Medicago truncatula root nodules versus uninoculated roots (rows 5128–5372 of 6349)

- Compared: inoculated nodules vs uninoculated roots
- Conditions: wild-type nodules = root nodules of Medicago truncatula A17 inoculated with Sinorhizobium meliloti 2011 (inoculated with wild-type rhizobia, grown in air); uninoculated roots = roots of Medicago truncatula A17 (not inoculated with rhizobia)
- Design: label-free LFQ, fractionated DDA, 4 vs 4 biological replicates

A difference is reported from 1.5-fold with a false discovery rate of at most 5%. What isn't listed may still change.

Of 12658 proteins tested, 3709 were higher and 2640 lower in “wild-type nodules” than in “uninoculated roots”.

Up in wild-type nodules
gene_or_accession	description	organism	fold_change	same_direction_in
25490298	DUF760 family protein	Medicago truncatula	1.7-fold	4/4
25501237	Plasma-membrane choline transporter family protein	Medicago truncatula	1.7-fold	4/4
11422514	Transmembrane protein, putative	Medicago truncatula	1.7-fold	4/4
11439551	DNA primase large subunit	Medicago truncatula	1.7-fold	4/4
G7KGK1	Glycosyltransferase family protein	Medicago truncatula	1.7-fold	4/4
25484571	Putative chromatin regulator PHD family	Medicago truncatula	1.7-fold	4/4
A0A072V787	Plant/F27B13-30 protein	Medicago truncatula	1.7-fold	4/4
11425857	Putative transcription elongation factor S-II, central domain-containing protein	Medicago truncatula	1.7-fold	4/4
A0A072VEK9	Alpha/beta-hydrolase family-like protein	Medicago truncatula	1.7-fold	4/4
MTR_0140s0050	DUF3223 family protein	Medicago truncatula	1.7-fold	4/4
11439465	Eukaryotic translation initiation factor 2c, putative	Medicago truncatula	1.7-fold	4/4
25499754	Pumilio-family RNA-binding repeatprotein	Medicago truncatula	1.7-fold	4/4
A0A072VTK8	Lysine-specific histone demethylase-like protein	Medicago truncatula	1.7-fold	4/4
11435873	COP9 signalosome complex subunit 1	Medicago truncatula	1.7-fold	4/4
G7JA56	RNA-binding KH domain protein	Medicago truncatula	1.7-fold	4/4
25483545	Homogentisate phytyltransferase	Medicago truncatula	1.7-fold	4/4
11426905	CC1-like splicing factor	Medicago truncatula	1.7-fold	4/4
G7I4V1	Phosphatase 2C family protein	Medicago truncatula	1.7-fold	4/4
A0A072TTV3	Filament-like plant protein	Medicago truncatula	1.7-fold	4/4
11423660	Putative K domain-containing protein	Medicago truncatula	1.7-fold	4/4
25482391	LRR receptor-like kinase	Medicago truncatula	1.7-fold	4/4
11445471	CCCH-type zinc finger protein, putative	Medicago truncatula	1.7-fold	4/4
11413192	Putative transcription factor C2H2 family	Medicago truncatula	1.7-fold	4/4
MTR_4g075050	Peter Pan-like protein	Medicago truncatula	1.7-fold	4/4
11424134	Putative solute carrier family 35 member SLC35F1/F2/F6	Medicago truncatula	1.7-fold	4/4
11430895	FRIGIDA-like protein	Medicago truncatula	1.7-fold	4/4
MTR_4g067050	Gamma-secretase subunit Aph-1, putative	Medicago truncatula	1.7-fold	4/4
A0A072U320	Zinc finger (Ran-binding) family protein	Medicago truncatula	1.7-fold	4/4
25495872	GDA1/CD39 nucleoside phosphatase family protein	Medicago truncatula	1.7-fold	3/3
25497283	LRR receptor-like kinase family protein	Medicago truncatula	1.7-fold	4/4
25488552	Transmembrane protein, putative	Medicago truncatula	1.7-fold	4/4
G7L8P0	MLO-like protein	Medicago truncatula	1.7-fold	4/4
11441160	Oligosaccharyltransferase complex subunit OSTC-like protein	Medicago truncatula	1.7-fold	4/4
25500396	Dentin sialophosphoprotein-like protein	Medicago truncatula	1.7-fold	4/4
11415024	Homeodomain-related	Medicago truncatula	1.7-fold	4/4
25502025	Transcription initiation factor TFIIE, beta subunit	Medicago truncatula	1.7-fold	4/4
11415556	Uncharacterized protein	Medicago truncatula	1.7-fold	4/4
11427522	Pumilio-family RNA-binding repeatprotein	Medicago truncatula	1.7-fold	4/4
11406667	FRIGIDA-like protein	Medicago truncatula	1.7-fold	4/4
11426383	Pectate lyase	Medicago truncatula	1.7-fold	4/4
25499412	mRNA-decapping enzyme-like protein	Medicago truncatula	1.7-fold	4/4
MTR_1g112820	Translation initiation factor IF-3	Medicago truncatula	1.7-fold	4/4
11439130	Putative peptidase Do	Medicago truncatula	1.7-fold	4/4
G7KQL8	Haloacid dehalogenase-like hydrolase family protein	Medicago truncatula	1.7-fold	4/4
11413329	Uncharacterized protein	Medicago truncatula	1.7-fold	4/4
25493899	Acyl-CoA-binding domain protein	Medicago truncatula	1.7-fold	4/4
A0A072UQT1	Serine/Threonine-kinase rio2	Medicago truncatula	1.7-fold	4/4
25498702	Putative mitochondrial brown fat uncoupling protein	Medicago truncatula	1.7-fold	4/4
25495147	Putative transcription factor C3H family	Medicago truncatula	1.7-fold	4/4
25491490	DUF674 family protein	Medicago truncatula	1.7-fold	4/4
G7IL66	COP9 signalosome complex subunit 8	Medicago truncatula	1.7-fold	4/4
25480204	Cytochrome b5-like heme/steroid-binding domain protein	Medicago truncatula	1.7-fold	4/4
11429739	2-methyl-6-phytylbenzoquinone methyltransferase	Medicago truncatula	1.7-fold	4/4
25489853	Dual specificity phosphatase domain protein	Medicago truncatula	1.7-fold	4/4
G7LJ57	Cytochrome P450 family 72 protein	Medicago truncatula	1.7-fold	4/4
11434386	Glutamyl-tRNA reductase-binding protein	Medicago truncatula	1.7-fold	4/4
G7KSV6	ADP-ribosylation factor GTPase-activating protein AGD10	Medicago truncatula	1.7-fold	4/4
G7L852	Exostosin family protein	Medicago truncatula	1.7-fold	3/3
G7K541	Putative chromatin regulator PHD family	Medicago truncatula	1.7-fold	4/4
A0A072TK41	Calycin	Medicago truncatula	1.7-fold	4/4
25487141	Nucleoporin-like protein	Medicago truncatula	1.7-fold	4/4
25484361	Oxidation resistance-like protein	Medicago truncatula	1.7-fold	3/3
11444497	Beta-hexosaminidase	Medicago truncatula	1.7-fold	4/4
11408979	Disease resistance protein (TIR-NBS-LRR class)	Medicago truncatula	1.7-fold	4/4
11410980	60S ribosomal protein L13	Medicago truncatula	1.7-fold	4/4
11414620	Pre-mRNA-splicing factor ini1	Medicago truncatula	1.7-fold	4/4
25486760	3-ketoacyl-CoA synthase	Medicago truncatula	1.7-fold	4/4
11437135	Chaperone DnaJ-domain protein	Medicago truncatula	1.7-fold	4/4
pepA2	putative aminopeptidase	Sinorhizobium meliloti	1.7-fold	4/4
11424426	ATP-dependent RNA helicase	Medicago truncatula	1.7-fold	4/4
A0A072V396	Putative carboxypeptidase A2	Medicago truncatula	1.7-fold	4/4
11423413	Putative sugar phosphate transporter domain-containing protein	Medicago truncatula	1.7-fold	4/4
11425562	Biotin/lipoyl attachment domain protein	Medicago truncatula	1.7-fold	4/4
11426884	Small nuclear ribonucleoprotein Sm D3	Medicago truncatula	1.7-fold	4/4
ID:35965421	Putative heavy metal transporting ATPase	Sinorhizobium meliloti	1.7-fold	4/4
25486302	Peroxidase	Medicago truncatula	1.7-fold	4/4
11438155	Putative cucumisin	Medicago truncatula	1.7-fold	4/4
25500058	Putative transcription factor C2H2 family	Medicago truncatula	1.7-fold	4/4
11435943	ELMO/CED-12 family protein	Medicago truncatula	1.7-fold	4/4
A0A072VDP6	Putative Smr domain-containing protein	Medicago truncatula	1.7-fold	4/4
A2Q1P2	Class I glutamine amidotransferase	Medicago truncatula	1.7-fold	4/4
25491154	Putative sterile alpha motif/pointed domain-containing protein	Medicago truncatula	1.7-fold	4/4
A0A072U419	Endoplasmic reticulum metallopeptidase-like protein	Medicago truncatula	1.7-fold	4/4
G7JDD5	RNA 2-phosphotransferase, Tpt1/KptA family protein	Medicago truncatula	1.7-fold	4/4
25491174	CGI-like protein	Medicago truncatula	1.7-fold	4/4
11431724	BZIP transcription factor	Medicago truncatula	1.7-fold	4/4
25501876	tRNA (Cytosine(34)-C(5))-methyltransferase-like protein	Medicago truncatula	1.7-fold	4/4
25488531	Histone-lysine N-methyltransferase	Medicago truncatula	1.7-fold	4/4
11433787	Transcription elongation factor spt6	Medicago truncatula	1.7-fold	4/4
MTR_5g089330	Parvulin-type peptidyl prolyl cis/trans isomerase	Medicago truncatula	1.7-fold	4/4
11421666	Pmr5/Cas1p GDSL/SGNH-like acyl-esterase family protein	Medicago truncatula	1.7-fold	4/4
A0A072VKJ3	Putative chromatin regulator PHD family	Medicago truncatula	1.7-fold	4/4
25499819	Plant/K21P3-8 protein, putative	Medicago truncatula	1.7-fold	4/4
11417253	26S proteasome regulatory particle triple-A ATPase protein	Medicago truncatula	1.7-fold	4/4
25493328	60S ribosomal protein L3B	Medicago truncatula	1.7-fold	4/4
I3SD26	Albumin-2 protein	Medicago truncatula	1.7-fold	4/4
11430699	DNA replication licensing factor MCM7	Medicago truncatula	1.7-fold	4/4
A0A072V2S1	Kinase AFC1	Medicago truncatula	1.7-fold	4/4
MTR_3g067815	Putative XS domain-containing protein	Medicago truncatula	1.7-fold	4/4
A0A072V9J5	Embryo defective 2737 protein	Medicago truncatula	1.7-fold	4/4
11436115	Putative K domain-containing protein	Medicago truncatula	1.7-fold	4/4
G7L0M1	Pescadillo homolog	Medicago truncatula	1.7-fold	4/4
MTR_0042s0230	Benzyl alcohol O-benzoyltransferase	Medicago truncatula	1.7-fold	4/4
G7L0K9	Eukaryotic translation initiation factor 3 subunit A	Medicago truncatula	1.7-fold	4/4
11419142	Chromoplast lycopene beta-cyclase	Medicago truncatula	1.7-fold	4/4
MTR_4g087885	Dolichol-phosphate mannosyltransferase subunit 1	Medicago truncatula	1.7-fold	4/4
A0A072VJ17	Glutathione S-transferase, amino-terminal domain protein	Medicago truncatula	1.7-fold	4/4
G7L9F6	Dirigent protein	Medicago truncatula	1.7-fold	4/4
G7IU58	Lysine ketoglutarate reductase trans-splicing-like protein	Medicago truncatula	1.7-fold	4/4
rps16-2	30S ribosomal S16-like protein	Medicago truncatula	1.7-fold	4/4
11416706	Putative eukaryotic rRNA processing	Medicago truncatula	1.7-fold	4/4
11405663	Beta-galactosidase	Medicago truncatula	1.7-fold	4/4
A0A072V9L7	Nucleotidyltransferase family protein	Medicago truncatula	1.7-fold	4/4
G7IUM1	ATP-dependent zinc metalloprotease FTSH protein	Medicago truncatula	1.7-fold	4/4
11432926	Putative adenylate kinase	Medicago truncatula	1.7-fold	3/3
25493086	LRR receptor-like kinase	Medicago truncatula	1.7-fold	4/4
25482256	Putative lupus La protein	Medicago truncatula	1.7-fold	4/4
MTR_1g102030	GDP-fucose protein O-fucosyltransferase	Medicago truncatula	1.7-fold	4/4
11428067	GAGA-binding transcriptional activator BBR/BPC6-like protein	Medicago truncatula	1.7-fold	4/4
A0A072VIQ3	Putative transcription factor C3H family	Medicago truncatula	1.7-fold	4/4
A0A072TTN0	Electron transport SCO1/SenC family protein, putative	Medicago truncatula	1.7-fold	4/4
11428985	Putative transcription factor WD40-like family	Medicago truncatula	1.7-fold	4/4
25493205	Putative PSP, proline-rich	Medicago truncatula	1.7-fold	4/4

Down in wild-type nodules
id	name	fold_change	same_direction_in
11433686	Putative leucine-rich repeat domain, L domain-containing protein	1.8-fold	4/4
MTR_7g063010	L-type lectin-domain receptor kinase S.4	1.8-fold	4/4
11410442	General regulatory factor 2	1.8-fold	4/4
25501988	Membrane-anchored ubiquitin-fold protein	1.8-fold	4/4
25479443	Alpha/beta fold hydrolase	1.8-fold	4/4
A0A072VI48	Non-specific serine/threonine protein kinase	1.8-fold	4/4
G7JZV2	Putative inositol-polyphosphate 5-phosphatase	1.8-fold	4/4
25493270	Ubiquinol oxidase	1.8-fold	4/4
MTR_2g085135	NAD(P)-linked oxidoreductase superfamily protein, putative	1.8-fold	4/4
11435864	Cytochrome P450 family protein	1.8-fold	4/4
MTR_4g128690	Flavonoid 3-O-glucosyltransferase	1.8-fold	4/4
MTR_2g045080	Acyl-CoA thioesterase	1.8-fold	4/4
11419522	Pectin acetylesterase	1.8-fold	4/4
MTR_6g071360	Extra-large GTP-binding protein	1.8-fold	4/4
A0A072U920	DUF21 domain plant protein	1.8-fold	4/4
11433619	LURP-one-like protein	1.8-fold	4/4
25489103	30S ribosomal protein S10	1.8-fold	4/4
25489814	DUF3133 family protein	1.8-fold	3/3
11419257	AP complex subunit sigma	1.8-fold	4/4
MTR_8g102330	Profilin	1.8-fold	4/4
CCR1	Cinnamoyl-CoA reductase 1	1.8-fold	4/4
11417975	Putative cytokinin 7-beta-glucosyltransferase	1.8-fold	4/4
25501404	UDP-glucosyltransferase family protein	1.8-fold	4/4
25486173	Lactoylglutathione lyase	1.8-fold	4/4
11441277	Optic atrophy 3 protein	1.8-fold	4/4
25495411	Feronia receptor-like kinase	1.8-fold	4/4
11419853	1-aminocyclopropane-1-carboxylate oxidase	1.8-fold	4/4
G7IHD7	Thioredoxin	1.8-fold	4/4
11428200	Leucine-rich repeat, plant specific	1.8-fold	4/4
G7JTZ5	Aldo/keto reductase family oxidoreductase	1.8-fold	4/4
11417630	Leucine zipper transcription factor	1.8-fold	4/4
25499319	Membrane magnesium transporter	1.8-fold	4/4
25490802	Glycoside hydrolase family 3 protein	1.8-fold	4/4
I3TAS1	Glutathione reductase	1.8-fold	4/4
11428499	DSBA oxidoreductase family protein	1.8-fold	4/4
11434770	Putative small GTPase superfamily, P-loop containing nucleoside triphosphate hydrolase	1.8-fold	4/4
11432002	Monomeric form sarcosine oxidase	1.8-fold	4/4
11445925	Pectinesterase	1.8-fold	4/4
A0A072V578	Equilibrative nucleoside transporter 6	1.8-fold	4/4
G7KEX7	Glucose-6-phosphate 1-epimerase	1.8-fold	4/4
25486233	Putative SEP domain-containing protein	1.8-fold	4/4
A0A072U549	Haloacid dehalogenase-like hydrolase family protein	1.8-fold	4/4
rps2	30S ribosomal protein S2	1.8-fold	4/4
11414675	Alpha-L-fucosidase-like protein	1.8-fold	4/4
A0A072TV71	Putative Sec8 exocyst complex component specific domain-containing protein	1.8-fold	4/4
G7J0U5	Alpha-N-acetylglucosaminidase family protein	1.8-fold	4/4
VPYL	Protein VAPYRIN-LIKE	1.8-fold	4/4
11441600	Amine oxidase	1.8-fold	4/4
25494254	4-coumarate:CoA ligase-like protein	1.8-fold	4/4
11412111	Endoglucanase	1.8-fold	4/4
25482441	Receptor-like kinase plant-like protein, putative	1.8-fold	4/4
G7I395	Major intrinsic protein (MIP) family transporter	1.8-fold	4/4
25485481	Reticulon-like protein	1.8-fold	4/4
25485505	Alpha-glucosidase	1.8-fold	4/4
Q2HVV9	Glycoside hydrolase, family 28	1.8-fold	4/4
25486085	Putative transcription factor C2H2 family	1.8-fold	4/4
A0A072UF47	Epoxide hydrolase	1.8-fold	4/4
A0A072TZK5	Transmembrane amino acid transporter family protein	1.8-fold	4/4
25482112	Protein phosphatase	1.8-fold	4/4
25494197	Threonine synthase-like protein	1.8-fold	4/4
11435886	Uncharacterized protein	1.8-fold	4/4
25484466	RING-type E3 ubiquitin transferase	1.8-fold	4/4
11415986	Glycosyltransferase	1.8-fold	4/4
A0A072UGL5	Aquaporin PIP1.1	1.8-fold	4/4
25498196	Peptidylprolyl isomerase	1.8-fold	4/4
11434402	LRR receptor-like kinase	1.8-fold	4/4
11441933	Actin-97	1.8-fold	4/4
G7IQY3	Putative non-specific serine/threonine protein kinase	1.8-fold	4/4
11405928	C2 and GRAM domain plant-like protein	1.8-fold	4/4
25499980	RHOMBOID-like protein	1.8-fold	4/4
25488599	CXE carboxylesterase	1.8-fold	4/4
25483961	4-coumarate:CoA ligase-like protein	1.8-fold	4/4
G7KYN6	Putative hydrolase	1.8-fold	4/4
A0A072VKL1	Putative transcription factor MYC/MYB	1.8-fold	4/4
25480815	Complex 1 protein, LYR family protein	1.8-fold	3/3
11420563	E3 ubiquitin-protein ligase PRT1-like protein	1.8-fold	4/4
G7IBQ6	Polygalacturonase/glycoside hydrolase family protein	1.8-fold	4/4
11425184	Putative villin headpiece, villin/Gelsolin, ADF-H/Gelsolin-like domain-containing protein	1.8-fold	4/4
MTR_3g098980	Omega-hydroxypalmitate O-feruloyl transferase	1.8-fold	4/4
A0A072UJS6	Putative DDHD domain, alpha/Beta hydrolase	1.8-fold	4/4
A0A072VR08	Kynurenine formamidase-like protein	1.8-fold	4/4
G7KUH8	BZIP family transcription factor	1.8-fold	4/4
11416750	ATP-binding ABC transporter	1.8-fold	4/4
25498066	Putative FMN-binding split barrel, cellular repressor of E1A-stimulated protein (CREG)	1.8-fold	4/4
11417590	Receptor-like kinase, putative	1.8-fold	4/4
11409324	Transmembrane protein, putative	1.8-fold	4/4
A0A072U5J4	Monodehydroascorbate reductase	1.8-fold	4/4
11429396	Uncharacterized protein	1.8-fold	4/4
CYN	Cyanate hydratase	1.8-fold	4/4
11424235	Receptor-like serine/threonine-protein kinase	1.8-fold	4/4
25484963	Caffeic acid O-methyltransferase	1.8-fold	4/4
A0A072VL83	Putative TPM domain-containing protein	1.8-fold	4/4
25491224	Nuclear protein	1.8-fold	4/4
G7JD57	diacylglycerol kinase	1.8-fold	4/4
MTR_2g054880	Arginine N-methyltransferase, putative	1.8-fold	4/4
11416539	Lipid transfer protein	1.8-fold	4/4
11417779	GroEL-like chaperone, ATPase	1.8-fold	4/4
25486991	ALA-interacting subunit	1.8-fold	4/4
11438622	Ribosome silencing factor	1.8-fold	4/4
11413488	Putative tetratricopeptide-like helical domain-containing protein	1.8-fold	4/4
G7ZY18	Monoglyceride lipase	1.8-fold	4/4
GSA	Glutamate 1-semialdehyde aminotransferase	1.8-fold	4/4
25484614	Disease resistance protein (CC-NBS-LRR class) family protein	1.8-fold	4/4
11431865	Glycosyltransferase	1.7-fold	4/4
11422735	Isoaspartyl peptidase/L-asparaginase	1.7-fold	4/4
A0A072UQ86	Geranylgeranyl pyrophosphate synthase	1.7-fold	4/4
MTR_4g129230	101 kDa heat shock protein	1.7-fold	4/4
11425780	ABC transporter B family protein	1.7-fold	4/4
25485635	Vacuolar proton pump subunit B	1.7-fold	4/4
11405158	Prefoldin	1.7-fold	4/4
G7J4Z9	Beta-galactosidase	1.7-fold	4/4
11410946	Dicarboxylate carrier protein	1.7-fold	3/3
25482440	Receptor-like kinase plant, putative	1.7-fold	4/4
25490591	Glutathione S-transferase	1.7-fold	4/4
25485225	2-hydroxyisoflavanone dehydratase	1.7-fold	4/4
MTR_6g083020	Wall-associated kinase-like protein	1.7-fold	4/4
25487689	Tyrosine/nicotianamine family aminotransferase	1.7-fold	4/4
11416562	Ubiquinol oxidase	1.7-fold	4/4
A0A072VKC4	Syntaxin of plants protein	1.7-fold	4/4
A0A072UMJ2	Multi-copper oxidase-like protein	1.7-fold	4/4
11425024	Octicosapeptide/Phox/Bem1p	1.7-fold	4/4
A0A072U167	ELMO/CED-12 family protein	1.7-fold	2/2